**Canthaxanthin**

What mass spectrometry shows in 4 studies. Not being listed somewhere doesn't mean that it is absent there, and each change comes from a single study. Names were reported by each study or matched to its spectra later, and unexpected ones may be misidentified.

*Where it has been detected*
* stromatolite (microbial community) — 2 studies
* cultured cells (Calothrix sp.) — 1 study
* cultured cells (Trichormus variabilis) — 1 study